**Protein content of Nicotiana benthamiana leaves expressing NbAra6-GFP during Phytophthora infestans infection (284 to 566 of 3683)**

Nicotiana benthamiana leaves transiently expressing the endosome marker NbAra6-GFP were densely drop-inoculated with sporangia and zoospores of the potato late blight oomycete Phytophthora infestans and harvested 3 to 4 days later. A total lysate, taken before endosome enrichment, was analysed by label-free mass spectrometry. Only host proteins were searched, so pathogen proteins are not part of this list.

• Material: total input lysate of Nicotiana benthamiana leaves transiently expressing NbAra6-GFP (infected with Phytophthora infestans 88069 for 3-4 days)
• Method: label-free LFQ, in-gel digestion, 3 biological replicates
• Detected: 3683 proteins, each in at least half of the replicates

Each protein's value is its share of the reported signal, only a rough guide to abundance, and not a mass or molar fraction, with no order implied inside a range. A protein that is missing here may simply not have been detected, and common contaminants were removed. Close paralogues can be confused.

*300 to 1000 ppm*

| gene or accession | protein name |
| --- | --- |
| NbD000822.1 | malate dehydrogenase, chloroplastic isoform X1 (XP_019230288.1) |
| NbD000972.1 | 60S ribosomal protein L27 (XP_019253294.1) |
| NbD001126.1 | major allergen Pru ar 1-like (XP_019263557.1) |
| NbD002659.1 | uncharacterized protein LOC107803270 (XP_016482441.1) |
| NbD003032.1 | putative glucose-6-phosphate 1-epimerase (XP_016462696.1) |
| NbD003274.1 | cysteine synthase (XP_019267385.1) |
| NbD003559.1 | probable plastid-lipid-associated protein 6, chloroplastic (XP_009802070.1) |
| NbD004378.1 | Partial, uncharacterized protein LOC109221914 (XP_019241890.1) |
| NbD004513.1 | uncharacterized protein LOC104218509 (XP_009767327.1) |
| NbD004915.1 | ylmG homolog protein 1-2, chloroplastic-like (XP_016449816.1) |
| NbD005013.1 | profilin-1-like (XP_016480089.1) |
| NbD005190.1 | eukaryotic translation initiation factor 5A-2 (XP_016504267.1) |
| NbD005638.1 | skin secretory protein xP2-like (XP_016507746.1) |
| NbD005868.1 | annexin D5-like (XP_016459347.1) |
| NbD006133.1 | uncharacterized protein LOC109224789 (XP_019244857.1) |
| NbD006492.1 | ADP,ATP carrier protein, mitochondrial (XP_009760860.1) |
| NbD006552.1 | uroporphyrinogen decarboxylase, chloroplastic-like isoform X1 (XP_016443353.1) |
| NbD007222.1 | ferredoxin-thioredoxin reductase, variable chain-like (XP_016508304.1) |
| NbD007982.1 | isocitrate dehydrogenase |
| NbD008766.1 | Partial, 50S ribosomal protein L18, chloroplastic-like (XP_016513954.1) |
| NbD009331.1 | fructose-1,6-bisphosphatase, cytosolic (XP_009622282.1) |
| NbD009445.1 | probable L-ascorbate peroxidase 6, chloroplastic isoform X1 (XP_016469841.1) |
| NbD010023.1 | S-adenosylmethionine synthase 2 (XP_019257462.1) |
| NbD010426.1 | CBS domain-containing protein CBSX3, mitochondrial-like (XP_016442054.1) |
| NbD010721.1 | dihydrolipoyl dehydrogenase, mitochondrial-like (XP_016502929.1) |
| NbD011231.1 | uncharacterized protein LOC109205425 (XP_019223682.1) |
| NbD012017.1 | chlorophyll a-b binding protein 8, chloroplastic (XP_019226359.1) |
| NbD012256.1 | rhodanese-like domain-containing protein 14, chloroplastic (XP_016439658.1) |
| NbD012722.1 | 60S ribosomal protein L18-2-like (XP_019243667.1) |
| NbD013350.1 | glycerate dehydrogenase (XP_009782769.1) |
| NbD013365.1 | V-type proton ATPase subunit B2-like (XP_019235987.1) |
| NbD013449.1 | photosystem II 10 kDa polypeptide, chloroplastic-like (XP_016483449.1) |
| NbD014316.1 | triosephosphate isomerase, chloroplastic-like (XP_009788094.1) |
| NbD014322.1 | peptidyl-prolyl cis-trans isomerase-like (XP_016470413.1) |
| NbD014817.1 | annexin D2-like (XP_019249858.1) |
| NbD014898.1 | 40S ribosomal protein S9-2-like (XP_009779308.1) |
| NbD015306.1 | eukaryotic initiation factor 4A-14 (XP_019265460.1) |
| NbD015437.1 | glutamate dehydrogenase B (XP_016477941.1) |
| NbD015505.1 | uncharacterized protein LOC109226560 (XP_019246894.1) |
| NbD015584.1 | acidic endochitinase Q (XP_009788906.1) |
| NbD015840.1 | 60S ribosomal protein L7a-2 (XP_016502748.1) |
| NbD016876.1 | uncharacterized protein LOC109223617 (XP_019243543.1) |
| NbD016943.1 | 60S ribosomal protein L13-2-like (XP_019225018.1) |
| NbD017819.1 | thylakoid membrane protein slr0575-like (XP_016501837.1) |
| NbD018578.1 | nucleoside diphosphate kinase 1-like isoform X2 (XP_019259291.1) |
| NbD018994.1 | probable phospholipid hydroperoxide glutathione peroxidase (XP_016473192.1) |
| NbD019050.1 | 14-3-3-like protein C (XP_019247203.1) |
| NbD019202.1 | glutamate-1-semialdehyde 2,1-aminomutase, chloroplastic (XP_009789880.1) |
| NbD019370.1 | probable aquaporin PIP-type pTOM75 (XP_019241188.1) |
| NbD019576.1 |  |
| NbD020138.1 | peptidyl-prolyl cis-trans isomerase CYP38, chloroplastic (XP_019225382.1) |
| NbD020285.1 | ATP synthase subunit gamma, mitochondrial-like (XP_016442589.1) |
| NbD020349.1 | uncharacterized protein LOC104245598 (XP_009799518.1) |
| NbD020850.1 | 40S ribosomal protein S15-like (XP_019267579.1) |
| NbD021567.1 | GTP-binding nuclear protein Ran-A1 (XP_019223512.1) |
| NbD023030.1 | 40S ribosomal protein S12-like (XP_019235061.1) |
| NbD023936.1 | uncharacterized protein LOC104232799 (XP_009784386.1) |
| NbD024615.1 | ATP synthase subunit O, mitochondrial-like (XP_016495040.1) |
| NbD024654.1 | thioredoxin-like protein CDSP32, chloroplastic (XP_016471713.1) |
| NbD024824.1 | magnesium protoporphyrin IX methyltransferase, chloroplastic (XP_019231615.1) |
| NbD024919.1 | 2-methyl-6-phytyl-1,4-hydroquinone methyltransferase, chloroplastic-like (XP_016448275.1) |
| NbD024950.1 | fructose-bisphosphate aldolase cytoplasmic isozyme-like (XP_016442298.1) |
| NbD025146.1 | phosphoenolpyruvate carboxylase-like (XP_016507808.1) |
| NbD026150.1 | 40S ribosomal protein S26-3-like (XP_019236487.1) |
| NbD026383.1 | psbP domain-containing protein 6, chloroplastic-like (XP_016502541.1) |
| NbD026790.1 | endochitinase 3 (XP_009594039.1) |
| NbD026973.1 | 60S ribosomal protein L6-like (XP_019259840.1) |
| NbD027068.1 | peroxiredoxin-2E-2, chloroplastic-like (XP_019250553.1) |
| NbD028241.1 | 50S ribosomal protein L21, chloroplastic (XP_019238813.1) |
| NbD028260.1 | uncharacterized protein LOC107804369 (XP_016483745.1) |
| NbD028459.1 | chloroplast stem-loop binding protein of 41 kDa a, chloroplastic (XP_019225509.1) |
| NbD029214.1 | cytochrome b-c1 complex subunit 8-like (XP_016470030.1) |
| NbD029254.1 | 40S ribosomal protein S8-like (XP_019251802.1) |
| NbD030003.1 | Partial, 40S ribosomal protein S7-like (XP_009784650.1) |
| NbD030400.1 | acetoacetyl-coenzyme A thiolase (BAR94039.1) |
| NbD030668.1 | 9-divinyl ether synthase (XP_016478324.1) |
| NbD031585.1 | sedoheptulose-1,7-bisphosphatase, chloroplastic-like (XP_019259709.1) |
| NbD031941.1 | 30S ribosomal protein 2, chloroplastic-like (XP_016476267.1) |
| NbD032416.1 |  |
| NbD032830.1 | lipoxygenase homology domain-containing protein 1-like (XP_016506899.1) |
| NbD033119.1 | peroxiredoxin-2E-2, chloroplastic-like (XP_016508784.1) |
| NbD033424.1 | uncharacterized protein LOC109206053 (XP_019224368.1) |
| NbD033544.1 | NADH dehydrogenase [ubiquinone] 1 alpha subcomplex subunit 2-like (XP_016452787.1) |
| NbD033828.1 | 40S ribosomal protein S11 (XP_016461708.1) |
| NbD034110.1 | 60S ribosomal protein L35 (XP_009758088.1) |
| NbD034454.1 | 60S ribosomal protein L30-like (XP_019265245.1) |
| NbD034741.1 | 40S ribosomal protein S30 (XP_019254765.1) |
| NbD035443.1 | 50S ribosomal protein L19, chloroplastic-like (XP_019252441.1) |
| NbD035657.1 | photosystem II repair protein PSB27-H1, chloroplastic-like (XP_016516160.1) |
| NbD036321.1 | 60S ribosomal protein L8-like (XP_019224285.1) |
| NbD036415.1 | uncharacterized protein ycf39-like isoform X1 (XP_016507639.1) |
| NbD036670.1 | kunitz trypsin inhibitor 2-like (XP_019244706.1) |
| NbD037307.1 | protein THYLAKOID FORMATION1, chloroplastic (XP_016451871.1) |
| NbD037394.1 | defensin-like protein 2 (ANF06977.1) |
| NbD038738.1 | L-ascorbate peroxidase 3, peroxisomal (XP_019260746.1) |
| NbD039096.1 | peptidyl-prolyl cis-trans isomerase FKBP16-3, chloroplastic (XP_019231116.1) |
| NbD039357.1 | 40S ribosomal protein S19-3-like (XP_019256164.1) |
| NbD039389.1 | chloroplast N receptor-interacting protein 1 (ACA79924.1) |
| NbD039430.1 | soluble inorganic pyrophosphatase 6, chloroplastic-like (XP_016449362.1) |
| NbD039479.1 | 40S ribosomal protein S29 (XP_019263176.1) |
| NbD039711.1 | phosphomannomutase (XP_016472140.1) |
| NbD040332.1 | protein PROTON GRADIENT REGULATION 5, chloroplastic-like (XP_016456738.1) |
| NbD041880.1 | mitochondrial pyruvate carrier 1 isoform X1 (XP_019252301.1) |
| NbD042020.1 | 60S ribosomal protein L10a-1-like (XP_019231232.1) |
| NbD042021.1 | cytochrome b-c1 complex subunit 9-like (XP_019223709.1) |
| NbD042406.1 | glyceraldehyde-3-phosphate dehydrogenase, cytosolic (XP_019247364.1) |
| NbD042453.1 | porphobilinogen deaminase, chloroplastic-like (XP_016442582.1) |
| NbD042484.1 | Partial, photosystem II protein VI (plastid) (NP_054516.1) |
| NbD042990.1 | 60S ribosomal protein L34-like (XP_019262790.1) |
| NbD044262.1 | superoxide dismutase |
| NbD044310.1 | enoyl-[acyl-carrier-protein] reductase |
| NbD044334.1 | 60S ribosomal protein L35a-3 (XP_019245299.1) |
| NbD044553.1 | uncharacterized protein LOC107798474 (XP_016476969.1) |
| NbD045330.1 | 60S ribosomal protein L23a-like (XP_019233803.1) |
| NbD045703.1 | 60S ribosomal protein L4-1-like (XP_019260574.1) |
| NbD045712.1 | V-type proton ATPase 16 kDa proteolipid subunit (XP_019240332.1) |
| NbD046117.1 | Partial, glutathione S-transferase DHAR3, chloroplastic (XP_016448497.1) |
| NbD046197.1 | 40S ribosomal protein S21-like (XP_019223972.1) |
| NbD046449.1 | pathogenesis-related protein STH-2-like (XP_019242555.1) |
| NbD046539.1 | 60S ribosomal protein L7-2-like (XP_016508538.1) |
| NbD047372.1 | ATP-dependent Clp protease proteolytic subunit 5, chloroplastic-like (XP_019260407.1) |
| NbD047667.1 | 20 kDa chaperonin, chloroplastic-like (XP_016489864.1) |
| NbD047912.1 | developmentally-regulated plasma membrane polypeptide (AJR22360.1) |
| NbD048058.1 | 60S ribosomal protein L18a-like (XP_019227926.1) |
| NbD048439.1 | 50S ribosomal protein L28, chloroplastic (XP_019267792.1) |
| NbD049018.1 | 14-3-3 protein 9-like isoform X1 (XP_019234881.1) |
| NbD049185.1 | CDGSH iron-sulfur domain-containing protein NEET-like (XP_016483008.1) |
| NbD049621.1 | ribosomal protein S2 (plastid) (NP_054485.1) |
| NbD050467.1 | ribosome-binding factor PSRP1, chloroplastic-like (XP_016459845.1) |
| NbD050959.1 | Partial, calmodulin-7-like isoform X2 (XP_016493991.1) |
| NbD051029.1 | glutaredoxin (XP_016504903.1) |
| NbD051257.1 | uncharacterized protein LOC109219372 (XP_019239360.1) |
| NbD051364.1 | D-glycerate 3-kinase, chloroplastic-like (XP_016496072.1) |
| NbD051974.1 | 60S ribosomal protein L15 (XP_019243317.1) |
| NbD051978.1 | 30S ribosomal protein S17, chloroplastic (XP_009592771.1) |
| NbD051997.1 | cytochrome b6-f complex iron-sulfur subunit 2, chloroplastic (XP_016485041.1) |
| NbD052126.1 | 40S ribosomal protein S24-1 (XP_019259789.1) |
| NbD052183.1 | ribosomal protein S19 (chloroplast) (YP_398905.1) |
| NbD052193.1 | ferredoxin (XP_016456381.1) |
| NbD052623.1 | translationally-controlled tumor protein homolog (XP_019254433.1) |
| NbD052688.1 | high-light-induced protein, chloroplastic (XP_009782529.1) |
| NbD052813.1 | uncharacterized protein LOC109207633 (XP_019226129.1) |
| NbD052940.1 | acyl-CoA-binding protein (XP_019263690.1) |
| NbD053133.1 | 40S ribosomal protein S23 (XP_019263599.1) |
| NbE03053722.1 | aconitate hydratase, cytoplasmic-like (XP_016433016.1) |
| NbE03054430.1 | protein plastid transcriptionally active 16, chloroplastic (XP_019233593.1) |
| NbE03056927.1 | probable ATP synthase 24 kDa subunit, mitochondrial (XP_016487066.1) |
| NbE03060837.1 | 50S ribosomal protein L4, chloroplastic (XP_019249727.1) |
| NbE03061025.1 | PLAT domain-containing protein 3-like (XP_019235983.1) |
| NbE03061782.1 | probable NAD(P)H dehydrogenase (quinone) FQR1-like 1 (XP_019238331.1) |
| NbE03062002.1 | acyl carrier protein 1, chloroplastic-like (XP_009623173.1) |
| NbE03062337.1 | kirola-like (XP_016440471.1) |
| NbE05064546.1 | ribosomal protein L36 (plastid) (YP_002720023.1) |
| NbE05064547.1 | ribosomal protein S8 (plastid) (NP_054534.1) |
| NbE05064871.1 | protein SPA, chloroplastic-like (XP_016472391.1) |
| NbE05065916.1 | ATP-dependent zinc metalloprotease FTSH 2, chloroplastic (XP_018624755.1) |
| NbE05067944.1 | peptide methionine sulfoxide reductase A1-like (XP_016487045.1) |
| NbE05068158.1 | ribosomal protein L22 (plastid) (NP_054538.1) |
| NbE05068538.1 | chloroplast PsbO2 precursor (AFH57998.1) |
| NbE05068561.1 | Partial, photosystem II protein D1 (plastid) (NP_054477.1) |
| NbE44070342.1 | 3-oxoacyl-[acyl-carrier-protein] reductase 4-like (XP_019247362.1) |
| NbE44070796.1 | monodehydroascorbate reductase (XP_016455903.1) |
| NbE44072119.1 | thioredoxin X, chloroplastic (XP_019261089.1) |
| NbE44073618.1 | superoxide dismutase |

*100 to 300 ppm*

| gene or accession | name |
| --- | --- |
| NbD000821.1 | geranylgeranyl reductase (CAE47826.1) |
| NbD000885.1 | probable cytosolic oligopeptidase A (XP_019228215.1) |
| NbD000962.1 | ribosomal protein 132 (plastid) (NP_054555.1) |
| NbD002261.1 | protein GrpE-like isoform X1 (XP_016493024.1) |
| NbD002350.1 | actin-depolymerizing factor 2-like (XP_016503290.1) |
| NbD002549.1 | NAD(P)H-quinone oxidoreductase subunit N, chloroplastic (XP_019232661.1) |
| NbD003572.1 | cyanate hydratase isoform X1 (XP_016479958.1) |
| NbD003783.1 | thylakoid lumenal 15 kDa protein 1, chloroplastic-like (XP_016438345.1) |
| NbD004239.1 | cyprosin-like (XP_019249655.1) |
| NbD004403.1 | NADP-dependent D-sorbitol-6-phosphate dehydrogenase-like (XP_019239128.1) |
| NbD005227.1 | 30S ribosomal protein 3-1, chloroplastic-like (XP_009761787.1) |
| NbD005345.1 | plasma membrane ATPase 2 (XP_016457714.1) |
| NbD005961.1 | calvin cycle protein CP12-1, chloroplastic-like (XP_019235066.1) |
| NbD006024.1 | developmentally-regulated plasma membrane polypeptide (AJR22360.1) |
| NbD006288.1 | uncharacterized protein LOC109237976 (XP_019259938.1) |
| NbD006906.1 | membrane-associated protein VIPP1, chloroplastic isoform X1 (XP_009791029.1) |
| NbD006996.1 | ATP-dependent zinc metalloprotease FTSH, chloroplastic (XP_016485203.1) |
| NbD008071.1 | 60S ribosomal protein L26-1-like (XP_019223883.1) |
| NbD008928.1 | formate dehydrogenase, mitochondrial (XP_019225336.1) |
| NbD009301.1 | protein CURVATURE THYLAKOID 1C, chloroplastic-like (XP_016513742.1) |
| NbD009316.1 | 60S ribosomal protein L5 (XP_019259554.1) |
| NbD009385.1 | carbonic anhydrase 2-like isoform X1 (XP_016503050.1) |
| NbD009482.1 | serine hydroxymethyltransferase 4-like (XP_016434857.1) |
| NbD010563.1 | uncharacterized protein LOC107784071 (XP_016460621.1) |
| NbD012056.1 | peroxiredoxin-2F, mitochondrial-like (XP_016480998.1) |
| NbD012059.1 | glucose-1-phosphate adenylyltransferase large subunit 3, chloroplastic/amyloplastic-like (XP_016486137.1) |
| NbD012563.1 | ras-related protein RABA1f-like (XP_019239925.1) |
| NbD012685.1 | glucose-1-phosphate adenylyltransferase small subunit, chloroplastic/amyloplastic-like (XP_016449685.1) |
| NbD014363.1 | 60S ribosomal protein L24-like (XP_019224405.1) |
| NbD015080.1 | 40S ribosomal protein S12-like isoform X1 (XP_019263609.1) |
| NbD015420.1 | 30S ribosomal protein S6 alpha, chloroplastic-like (XP_019243116.1) |
| NbD015780.1 | probable plastid-lipid-associated protein 4, chloroplastic (XP_019252406.1) |
| NbD016960.1 | probable 60S ribosomal protein L14 (XP_019250092.1) |
| NbD017054.1 | mitochondrial outer membrane protein porin of 34 kDa-like (XP_019240499.1) |
| NbD017574.1 | 3-hydroxyacyl-[acyl-carrier-protein] dehydratase FabZ-like (XP_016512868.1) |
| NbD019219.1 | leucine aminopeptidase 2, chloroplastic (XP_019246753.1) |
| NbD020789.1 | heat shock protein 90-5, chloroplastic-like (XP_016462431.1) |
| NbD021374.1 | remorin-like (XP_019225967.1) |
| NbD021471.1 | 60S ribosomal protein L21-1-like (XP_019231584.1) |
| NbD022240.1 | elongation factor 1-beta-like (XP_019232881.1) |
| NbD022460.1 | chloroplast stem-loop binding protein of 41 kDa b, chloroplastic-like (XP_016455933.1) |
| NbD023184.1 | protein RETICULATA-RELATED 4, chloroplastic-like (XP_016439295.1) |
| NbD024878.1 | 60S ribosomal protein L36-2-like (XP_019235985.1) |
| NbD024925.1 | Partial, uncharacterized protein LOC109240988 (XP_019263228.1) |
| NbD025912.1 | nucleoid-associated protein At4g30620, chloroplastic-like (XP_019246758.1) |
| NbD026293.1 | lignin-forming anionic peroxidase (XP_016472236.1) |
| NbD026497.1 | uncharacterized protein C167.05-like (XP_016491076.1) |
| NbD027074.1 | 5-epi-aristolochene synthase-like (XP_016460219.1) |
| NbD027424.1 | basic form of pathogenesis-related protein 1 (XP_009788195.1) |
| NbD027560.1 | luminal-binding protein 5 (XP_019237640.1) |
| NbD028091.1 | ATP synthase subunit d, mitochondrial (XP_019255361.1) |
| NbD028560.1 | aldehyde dehydrogenase family 2 member B4, mitochondrial-like isoform X1 (XP_019264496.1) |
| NbD029696.1 | cysteine proteinase inhibitor A-like (XP_016435174.1) |
| NbD029894.1 | uncharacterized protein LOC107817015 (XP_016498264.1) |
| NbD030590.1 | prohibitin-1, mitochondrial (XP_019267506.1) |
| NbD031731.1 | psbP domain-containing protein 3, chloroplastic-like (XP_016470833.1) |
| NbD032406.1 | uncharacterized protein LOC107829709 (XP_016512661.1) |
| NbD032554.1 | S-norcoclaurine synthase 1-like (XP_016514972.1) |
| NbD032660.1 | 60S ribosomal protein L22-3 (XP_019260603.1) |
| NbD033374.1 | adenosine kinase 2 (XP_016514644.1) |
| NbD034235.1 | photosystem I reaction center subunit VI-2, chloroplastic-like (XP_016502662.1) |
| NbD034377.1 | ATP synthase CF1 epsilon subunit (chloroplast) (YP_398869.1) |
| NbD034666.1 | alpha-tubulin 6 (ALH22047.1) |
| NbD035387.1 | haloacid dehalogenase-like hydrolase domain-containing protein At4g39970 (XP_016498902.1) |
| NbD036051.1 | NHL repeat-containing protein 2 (XP_009790946.1) |
| NbD037457.1 | fructose-bisphosphate aldolase, cytoplasmic isozyme 1 isoform X1 (XP_016454392.1) |
| NbD037685.1 | uncharacterized protein LOC107781179 (XP_016457333.1) |
| NbD038231.1 | 60S ribosomal protein L13a-4-like (XP_016459960.1) |
| NbD038390.1 | thylakoid lumenal 19 kDa protein, chloroplastic (XP_009612301.1) |
| NbD038883.1 | Partial, uncharacterized protein LOC104118078 (XP_009627555.2) |
| NbD039463.1 | 14-3-3-like protein 16R (XP_019225398.1) |
| NbD039516.1 | bifunctional UDP-glucose 4-epimerase and UDP-xylose 4-epimerase 1 (XP_019263446.1) |
| NbD039848.1 | chlorophyll a-b binding protein 13, chloroplastic-like (XP_016513166.1) |
| NbD039967.1 | stress enhanced protein 1, chloroplastic-like (XP_016495253.1) |
| NbD040462.1 | V-type proton ATPase subunit F-like (XP_019267125.1) |
| NbD040531.1 | proteinase inhibitor type-2 (XP_019235327.1) |
| NbD041017.1 | uncharacterized protein LOC104105385 (XP_009611969.1) |
| NbD041089.1 | ras-related protein RABB1c isoform X1 (XP_016495893.1) |
| NbD041382.1 | 6-phosphogluconate dehydrogenase, decarboxylating 1 (XP_009773725.1) |
| NbD042478.1 | peroxidase N1 isoform X1 (XP_009782939.1) |
| NbD042875.1 | 29 kDa ribonucleoprotein A, chloroplastic isoform X1 (XP_009596608.1) |
| NbD042976.1 | ferredoxin--NADP reductase, leaf-type isozyme, chloroplastic (XP_019227525.1) |
| NbD043166.1 | protein HHL1, chloroplastic (XP_019254439.1) |
| NbD043692.1 | uncharacterized protein LOC109237744 (XP_019259645.1) |
| NbD044082.1 | Partial, glycine-rich RNA-binding protein-like (XP_019235651.1) |
| NbD044203.1 | ruBisCO large subunit-binding protein subunit beta, chloroplastic-like (XP_019238318.1) |
| NbD044473.1 | uncharacterized protein LOC107805303 isoform X1 (XP_016484796.1) |
| NbD044592.1 | thylakoid lumenal protein TL20.3, chloroplastic-like (XP_016492406.1) |
| NbD044596.1 | non-symbiotic hemoglobin 2 (XP_019243348.1) |
| NbD044725.1 | 30S ribosomal protein S1, chloroplastic-like (XP_016478645.1) |
| NbD044885.1 | oxygen-dependent coproporphyrinogen-III oxidase, chloroplastic (XP_009793819.1) |
| NbD044898.1 | sedoheptulose-1,7-bisphosphatase, chloroplastic-like (XP_016450781.1) |
| NbD044911.1 | 5-methyltetrahydropteroyltriglutamate--homocysteine methyltransferase-like (XP_019260928.1) |
| NbD045139.1 | histone H2A.1 (XP_016435014.1) |
| NbD045419.1 | NADP-dependent malic enzyme-like (XP_016502034.1) |
| NbD047427.1 | V-type proton ATPase subunit D-like (XP_019245253.1) |
| NbD047969.1 | 60S acidic ribosomal protein P2-1-like (XP_016445697.1) |
| NbD048340.1 | Partial, fruit protein pKIWI502-like (XP_016440667.1) |
| NbD048843.1 | V-type proton ATPase subunit E-like (XP_016453835.1) |
| NbD049215.1 | 2,3-bisphosphoglycerate-independent phosphoglycerate mutase (XP_019249235.1) |
| NbD050038.1 | lichenase (XP_016495750.1) |
| NbD050213.1 | phosphoenolpyruvate carboxykinase |
| NbD050869.1 | 60S ribosomal protein L27a-3 (XP_019243628.1) |
| NbD051632.1 | peptidyl-prolyl cis-trans isomerase FKBP13, chloroplastic-like (XP_016509102.1) |
| NbD051708.1 | elongation factor 1-delta 1-like isoform X1 (XP_016469408.1) |
| NbD052330.1 | outer envelope pore protein 16, chloroplastic (XP_019232819.1) |
| NbE03056134.1 | photosynthetic NDH subunit of lumenal location 2, chloroplastic-like isoform X1 (XP_016514240.1) |
| NbE03058311.1 | putative pterin-4-alpha-carbinolamine dehydratase (XP_016501179.1) |
| NbE03058693.1 | defensin-like protein (XP_016515032.1) |
| NbE03060435.1 | basic transcription factor 3-like (XP_016475639.1) |
| NbE03061157.1 | V-type proton ATPase subunit E (XP_019253661.1) |
| NbE03061694.1 | probable aquaporin TIP1-1 (XP_016496082.1) |
| NbE05063476.1 | chloroplast photosystem II 22 kDa component (ABC59515.1) |
| NbE05065948.1 | 60S acidic ribosomal protein P2A-like (XP_009624065.1) |
| NbE05068247.1 | ribosomal protein L20 (plastid) (NP_054524.1) |
| NbE44069613.1 | photosynthetic NDH subunit of lumenal location 1, chloroplastic (XP_019253317.1) |
| NbE44070929.1 | uncharacterized protein LOC107795119 (XP_016473190.1) |
| NbE44071374.1 | 31 kDa ribonucleoprotein, chloroplastic (XP_016444405.1) |
| NbE44073574.1 | ATP-dependent Clp protease ATP-binding subunit CLPT2, chloroplastic-like (XP_016459017.1) |